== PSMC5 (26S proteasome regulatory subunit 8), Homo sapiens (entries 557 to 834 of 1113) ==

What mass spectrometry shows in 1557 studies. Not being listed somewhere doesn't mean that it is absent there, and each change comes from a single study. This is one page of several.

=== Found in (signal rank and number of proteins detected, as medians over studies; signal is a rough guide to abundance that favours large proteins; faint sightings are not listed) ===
* CD3+ T cells; #610 of 3100 (1 study)
* hCMEC/D3 cells; #810 of 5500 (2 studies, 800 to 820)
* thymus; #610 of 3100 (1 study)
* melanoma; #940 of 7300 (3 studies, 460 to 1200)
* HK-2 cells; #750 of 4600 (2 studies, 650 to 840)
* honeycomb cyst airway; #650 of 3500 (1 study)
* epidermal keratinocytes; #600 of 2900 (3 studies, 420 to 840)
* PANC-1 and stellate cell co-culture; #520 of 2200 (1 study)
* left ventricle; #780 of 5000 (5 studies, 620 to 1400)
* prostate; #760 of 4700 (2 studies, 530 to 980)
* MM.1S cells; #830 of 5600 (8 studies, middle half 580 to 860)
* H1792 cells; #600 of 2900 (1 study)
* breast tumor; #710 of 4100 (7 studies, 520 to 2100)
* maternal-fetal contact region; #390 of 1200 (1 study)
* pheochromocytoma cells; #680 of 3600 (1 study)
* lung tumor; #770 of 4700 (5 studies, 460 to 1300)
* glioma stem cells; #940 of 7000 (3 studies, 510 to 1200)
* placental villi; #640 of 3200 (1 study)
* KGN cells; #720 of 4100 (3 studies, 590 to 880)
* monocyte-derived mature dendritic cells; #700 of 3900 (1 study)
* monocyte-derived macrophages; #700 of 3900 (10 studies, middle half 580 to 870)
* A549-ACE2 cells (Homo sapiens with Severe acute respiratory syndrome-related coronavirus); #850 of 5700 (1 study)
* HPDE cells; #570 of 2500 (1 study)
* VL-17A cells; #880 of 6100 (1 study)
* colon; #750 of 4300 (8 studies, middle half 670 to 1100)
* low-density neutrophils; #650 of 3200 (1 study)
* pancreatic islets; #780 of 4700 (3 studies, 340 to 850)
* PL45 cells; #570 of 2500 (1 study)
* bone marrow mesenchymal stromal cells; #800 of 4800 (2 studies, 590 to 1000)
* liver metastasis; #970 of 7000 (1 study)
* dentate gyrus; #810 of 4900 (1 study)
* HGEK-16 gingival keratinocytes (Homo sapiens with Aggregatibacter aphrophilus with Aggregatibacter actinomycetemcomitans); #670 of 3300 (1 study)
* HD-MB03 cells; #760 of 4300 (2 studies, 730 to 790)
* peripheral blood mononuclear cells; #900 of 5900 (5 studies, 700 to 1100)
* colorectal tumor; #740 of 4000 (5 studies, 650 to 1100)
* H441 cells; #1000 of 7600 (3 studies, 1000 to 1200)
* mature monocyte-derived dendritic cells (Homo sapiens with human herpesvirus 2); #720 of 3800 (1 study)
* bone marrow leukemic blasts; #540 of 2200 (1 study)
* cardiac organoids; #850 of 5200 (2 studies, 740 to 960)
* mature monocyte-derived dendritic cells (Homo sapiens with human herpesvirus 1); #720 of 3800 (1 study)
* Hs 766T cells; #580 of 2400 (2 studies, 570 to 580)
* exocrine pancreas; #900 of 5800 (2 studies, 880 to 910)
* SNU-475 cells; #380 of 1000 (1 study)
* HaCaT cells; #670 of 3200 (8 studies, middle half 620 to 720)
* NB4 cells; #830 of 4900 (2 studies, 760 to 900)
* lens; #350 of 880 (2 studies, 320 to 380)
* upper respiratory tract swabs (Homo sapiens with Severe acute respiratory syndrome coronavirus 2); #410 of 1200 (1 study)
* endothelial colony forming cells; #1100 of 8300 (1 study)
* high-grade glioma; #700 of 3500 (2 studies, 690 to 720)
* myotubes; #700 of 3500 (2 studies, 410 to 1000)
* AGS cells; #870 of 5300 (3 studies, 690 to 930)
* MDA-MB-415 cells; #760 of 4000 (1 study)
* CaOV3 cells; #850 of 5000 (1 study)
* RPTEC/TERT1 cells; #690 of 3300 (2 studies, 640 to 750)
* monocytes (Homo sapiens with Zika virus); #640 of 2800 (1 study)
* testicular peritubular cells; #610 of 2600 (2 studies, 450 to 770)
* teratoma; #700 of 3400 (1 study)
* gingival epithelial cells; #410 of 1100 (1 study)
* bone marrow mesenchymal progenitor cells; #720 of 3500 (1 study)
* MUTZ-3 cells; #790 of 4200 (1 study)
* entorhinal cortex; #850 of 4800 (1 study)
* CD34+ bone marrow cells; #780 of 4100 (1 study)
* monocyte-derived mature dendritic cells (Homo sapiens with Human alphaherpesvirus 2); #760 of 3900 (1 study)
* epidermis; #560 of 2100 (4 studies, 400 to 590)
* bone marrow plasma cells; #860 of 4900 (2 studies, 540 to 1200)
* differentiated SH-SY5Y cells; #450 of 1300 (1 study)
* pancreatic ductal adenocarcinoma cells; #470 of 1400 (1 study)
* adipose-derived stem cells; #680 of 3100 (1 study)
* air-liquid interface bronchial epithelial cultures (Homo sapiens with Rhinovirus C); #540 of 1900 (1 study)
* blood; #380 of 950 (3 studies, 190 to 540)
* BeWo b30 cells; #790 of 4000 (1 study)
* neutrophils; #690 of 3100 (4 studies, 670 to 790)
* thrombus; #600 of 2300 (1 study)
* AML cells; #970 of 5800 (4 studies, 310 to 1300)
* endometrial organoids; #410 of 1100 (1 study)
* type 2 skeletal muscle fibers; #550 of 1900 (1 study)
* THP-1 cells (Homo sapiens with Mycobacterium marinum); #700 of 3100 (1 study)
* C1R cells; #600 of 2200 (1 study)
* neural retina; #360 of 810 (1 study)
* skin fibroblasts; #820 of 4100 (9 studies, middle half 520 to 1100)
* circulating osteoprogenitor cells; #680 of 2900 (1 study)
* retina; #820 of 4100 (2 studies, 650 to 990)
* low-grade serous ovarian cancer cells; #750 of 3400 (1 study)
* MDA-MB-231-LM2 cells; #970 of 5600 (1 study)
* heart left ventricle; #820 of 4000 (4 studies, 740 to 1200)
* ovarian carcinoma; #860 of 4400 (1 study)
* CD8+ T cell clones; #700 of 2800 (1 study)
* synovial membrane; #1100 of 7000 (1 study)
* Huh7 cells (Homo sapiens with Poliovirus); #550 of 1800 (1 study)
* BT12 cells; #630 of 2400 (1 study)
* monocyte-derived mature dendritic cells (Homo sapiens with Human alphaherpesvirus 1); #820 of 3900 (1 study)
* EBC-1 cells; #920 of 5000 (2 studies, 860 to 980)
* Huh7 xenograft tumor (Homo sapiens with Mus musculus); #870 of 4400 (1 study)
* RT-112 cells; #660 of 2600 (2 studies, 560 to 770)
* ABC-1 cells; #760 of 3300 (1 study)
* perirhinal cortex; #920 of 4900 (1 study)
* metastatic tumor; #600 of 2100 (1 study)
* tumor; #1000 of 6200 (1 study)
* paraganglioma; #780 of 3500 (1 study)
* Huh-7 Lunet cells; #690 of 2700 (1 study)
* QH cells; #790 of 3500 (1 study)
* jejunal enterocytes; #1000 of 6200 (1 study)
* UMRC-2 cells; #650 of 2400 (1 study)
* HepaRG cells; #630 of 2200 (3 studies, 560 to 830)
* adrenal gland; #1100 of 6300 (3 studies, 850 to 1200)
* nasal secretions; #500 of 1400 (1 study)
* semen; #570 of 1800 (1 study)
* CuFi-5 cells; #820 of 3700 (1 study)
* pancreas; #910 of 4500 (5 studies, 780 to 1600)
* MKN cells; #640 of 2200 (1 study)
* gingival crevicular fluid (Homo sapiens with microbial community); #670 of 2500 (1 study)
* right ventricle myocardium; #700 of 2600 (1 study)
* HGEK-16 gingival keratinocytes; #750 of 3100 (1 study)
* jejunal mucosa; #1100 of 6400 (1 study)
* Tig120 fibroblasts; #800 of 3500 (1 study)
* interventricular septum; #1000 of 5400 (1 study)
* OVSAHO cells; #970 of 5000 (1 study)
* CHME3 cells; #840 of 3800 (1 study)
* premotor cortex; #840 of 3700 (1 study)
* CD8+ T cells; #670 of 2400 (4 studies, 420 to 940)
* skull; #900 of 4200 (2 studies, 680 to 1100)
* oral squamous cell carcinoma tissue; #570 of 1700 (1 study)
* temporal cortex; #970 of 4800 (2 studies, 790 to 1100)
* HGEK-16 gingival keratinocytes (Homo sapiens with Aggregatibacter aphrophilus); #800 of 3300 (1 study)
* pancreatic tumor; #1000 of 5100 (4 studies, 840 to 1000)
* oral squamous cell carcinoma; #950 of 4600 (1 study)
* intestinal organoids; #490 of 1200 (2 studies, 440 to 540)
* tear fluid; #730 of 2700 (6 studies, 510 to 1200)
* esophagus; #740 of 2800 (6 studies, 450 to 1000)
* liver; #970 of 4700 (20 studies, middle half 780 to 1100)
* RCC4 cells; #1100 of 6300 (1 study)
* endometrium; #900 of 4000 (1 study)
* colon mucosa; #870 of 3700 (4 studies, 770 to 1000)
* iPSC-derived skeletal muscle cells; #490 of 1200 (1 study)
* kidney cortex; #800 of 3100 (3 studies, 470 to 1000)
* macrophages; #860 of 3600 (2 studies, 650 to 1100)
* SU-DIPGXIII cells; #730 of 2600 (1 study)
* Burkitt lymphoma tumor; #1000 of 4900 (1 study)
* HMC3 cells; #1300 of 8100 (2 studies, 630 to 2000)
* LUHMES cells; #990 of 4700 (2 studies, 840 to 1100)
* primary hepatocytes; #1000 of 4900 (3 studies, 750 to 1100)
* endometrial stromal cells; #520 of 1300 (1 study)
* skeletal muscle organoids; #440 of 920 (1 study)
* kidney tubules; #1000 of 5000 (1 study)
* NUGC cells; #690 of 2200 (1 study)
* pancreatic tumor epithelium; #820 of 3200 (1 study)
* hepatocytes; #870 of 3500 (7 studies, 730 to 1300)
* articular cartilage; #910 of 3800 (2 studies, 350 to 1500)
* ME-1 cells; #1100 of 5800 (1 study)
* olfactory bulb; #810 of 3000 (2 studies, 710 to 920)
* exocrine pancreas parenchyma; #730 of 2500 (1 study)
* thyroid gland; #930 of 4000 (3 studies, 870 to 1200)
* HCC38 cells; #460 of 960 (1 study)
* heart; #780 of 2800 (5 studies, 650 to 1700)
* skin; #840 of 3200 (12 studies, middle half 580 to 900)
* KM12L4a cells; #1100 of 5600 (1 study)
* astrocytes; #940 of 4000 (3 studies, 600 to 1000)
* colon submucosa/wall; #820 of 3000 (1 study)
* Huh7 cells (Homo sapiens with Zika virus); #640 of 1800 (1 study)
* vertebra bone marrow; #1100 of 5400 (1 study)
* pelvis; #1100 of 5400 (1 study)
* thoracic aorta; #1200 of 6800 (1 study)
* prefrontal cortex; #1100 of 5000 (2 studies, 1000 to 1100)
* breast; #780 of 2600 (5 studies, 550 to 1200)
* skeletal muscle fibers; #750 of 2400 (5 studies, 580 to 970)
* cerebral cortex; #1100 of 5500 (5 studies, 910 to 2200)
* ascending colon; #720 of 2300 (1 study)
* proximal tubular epithelial cells; #1200 of 6400 (1 study)
* LN-18 cells; #730 of 2300 (1 study)
* SK-BR-3 cells; #1200 of 5600 (3 studies, 580 to 2200)
* naive B cells; #890 of 3300 (2 studies, 650 to 1100)
* HFE cells; #630 of 1700 (1 study)
* HCC827 cells; #1000 of 4500 (2 studies, 310 to 1800)
* duodenum; #530 of 1200 (1 study)
* differentiated neurons; #880 of 3200 (1 study)
* vertebra; #1200 of 5700 (1 study)
* colon organoids; #910 of 3300 (3 studies, 590 to 920)
* H1944 cells; #820 of 2700 (1 study)
* type 1 skeletal muscle fibers; #690 of 1900 (1 study)
* hippocampus; #1000 of 4100 (4 studies, 730 to 1400)
* brown adipocytes; #890 of 3100 (1 study)
* 3D bone model; #940 of 3300 (1 study)
* gingival fibroblasts (Homo sapiens with Human alphaherpesvirus 1); #1200 of 5200 (1 study)
* left ventricle myocardium; #850 of 2700 (2 studies, 570 to 1100)
* glomeruli; #1000 of 4000 (2 studies, 950 to 1100)
* OMM2.5 cells; #950 of 3400 (1 study)
* frontal lobe; #900 of 3000 (1 study)
* brain; #1200 of 4900 (4 studies, 620 to 1700)
* mitral valve; #910 of 3000 (1 study)
* H292 cells; #680 of 1700 (1 study)
* soleus muscle; #1100 of 4700 (2 studies, 640 to 1600)
* VM-Cub-1 cells; #820 of 2400 (1 study)
* HEK293T cells (Homo sapiens with Severe acute respiratory syndrome coronavirus 2); #1200 of 5200 (1 study)
* amniotic fluid cells; #870 of 2700 (1 study)
* subcutaneous adipose tissue; #930 of 3100 (4 studies, 740 to 1100)
* platelets; #970 of 3300 (6 studies, 780 to 1600)
* anterior lens capsule; #1200 of 5500 (1 study)
* kidney organoids; #1000 of 3800 (2 studies, 960 to 1100)
* epithelial cells; #900 of 2900 (1 study)
* small airway; #870 of 2600 (1 study)
* RH36 cells; #1100 of 4300 (1 study)
* KURAMOCHI cells; #1200 of 5100 (1 study)
* epithelium overlying fibroblastic foci; #860 of 2500 (1 study)
* seminal plasma; #480 of 780 (1 study)
* lung; #1000 of 3400 (9 studies, middle half 630 to 1100)
* middle temporal gyrus; #980 of 3200 (1 study)
* chronic lymphocytic leukemia cells; #1100 of 3800 (3 studies, 620 to 1800)
* blood neutrophils; #1100 of 3800 (9 studies, middle half 860 to 1400)
* fibroblastic foci; #780 of 2000 (2 studies, 660 to 900)
* skin mast cells; #950 of 2900 (1 study)
* brainstem; #1100 of 4000 (1 study)
* adipose tissue mast cells; #960 of 3000 (1 study)
* umbilical cord blood; #830 of 2200 (1 study)
* kidney; #1000 of 3100 (8 studies, middle half 660 to 1100)
* sensorimotor cortex; #1000 of 3200 (1 study)
* meningioma; #840 of 2100 (1 study)
* melanoma tumor; #950 of 2700 (1 study)
* ileum; #1100 of 3500 (1 study)
* CHP-212 cells; #810 of 1900 (1 study)
* temporal lobe; #1100 of 3800 (1 study)
* iPSC-derived neural stem cells (Homo sapiens with Dengue virus); #720 of 1500 (1 study)
* metastatic pancreatic ductal adenocarcinoma tumor; #1600 of 7000 (1 study)
* NCI-H23 cells; #1400 of 5400 (2 studies, 340 to 2400)
* ReN-derived astrocytes; #910 of 2300 (1 study)
* dorsolateral prefrontal cortex; #1000 of 2800 (1 study)
* gastric tumor tissue; #730 of 1500 (1 study)
* HCT-15 cells; #1500 of 5900 (2 studies, 500 to 2400)
* esophageal epithelium; #950 of 2500 (1 study)
* urinary bladder; #1100 of 3100 (2 studies, 860 to 1300)
* pelvis bone marrow; #1400 of 5500 (1 study)
* olfactory mucosa; #1100 of 3300 (1 study)
* carotid atherosclerotic plaque; #1100 of 3000 (2 studies, 830 to 1300)
* glomerulus; #830 of 1800 (4 studies, 630 to 2300)
* RERF-LC-KJ cells; #1100 of 3300 (1 study)
* temporal artery; #1300 of 4200 (1 study)
* SiHa cells; #740 of 1400 (1 study)
* sonicate fluid; #1000 of 2700 (1 study)
* menstrual blood-derived mesenchymal stem cells; #700 of 1300 (1 study)
* hepatocyte spheroids; #1100 of 3200 (3 studies, 680 to 1100)
* H1975 cells; #1100 of 3000 (1 study)
* dermis; #950 of 2300 (3 studies, 480 to 1200)
* adrenal medulla; #980 of 2400 (1 study)
* substantia nigra; #1400 of 5000 (2 studies, 490 to 2400)
* HEK293T cells (Homo sapiens with Human immunodeficiency virus 1); #600 of 880 (1 study)
* IMR-32 cells; #1100 of 3200 (1 study)
* BPH1 cells; #800 of 1600 (1 study)
* gastric tumor tissue immune cells; #820 of 1600 (1 study)
* glioblastoma stem cells; #1100 of 2900 (2 studies, 880 to 1300)
* lymph node; #910 of 2000 (1 study)
* white matter; #1200 of 3600 (3 studies, 1000 to 1700)
* tonsil; #1200 of 3600 (2 studies, 1100 to 1300)
* intracellular in epithelial cells (Pseudomonas aeruginosa with Homo sapiens); #1300 of 4200 (1 study)
* mature scar; #780 of 1400 (1 study)
* pancreatic tumor stroma; #910 of 1900 (1 study)
* tumor interstitial fluid; #990 of 2200 (1 study)
* myocardium; #1100 of 2800 (1 study)
* bone marrow; #1300 of 3800 (2 studies, 550 to 2100)
* right atrial appendage; #1300 of 3900 (1 study)
* mammary gland; #650 of 950 (1 study)
* occipital artery; #1400 of 4200 (1 study)
* sputum; #1000 of 2200 (2 studies, 850 to 1100)
* drain fluid; #820 of 1500 (1 study)
* blood platelets; #940 of 1900 (3 studies, 780 to 1300)
* iPSC-derived neural stem cells (Homo sapiens with Zika virus); #830 of 1500 (1 study)
* gingiva; #820 of 1400 (1 study)
* cerebellum; #1300 of 3700 (5 studies, 970 to 1700)
* iPSC-derived neural stem cells; #850 of 1500 (1 study)
* visceral adipose tissue; #1000 of 2300 (3 studies, 810 to 1100)
* intrahepatic cholangiocarcinoma cell lines; #1100 of 2700 (1 study)
* OV231 cells; #1900 of 7200 (1 study)
* mesangial cells; #1800 of 6800 (1 study)
* parietal cortex; #1400 of 3700 (1 study)
* amygdala; #920 of 1700 (1 study)
* skeletal muscle; #1000 of 2100 (17 studies, middle half 770 to 1300)
* ovary; #1300 of 3600 (2 studies, 1300 to 1400)
* Huh7 cells (Homo sapiens with Dengue virus); #950 of 1800 (1 study)
* infected red blood cells (Plasmodium falciparum with Homo sapiens); #1000 of 1900 (1 study)
* lung alveoli; #940 of 1700 (1 study)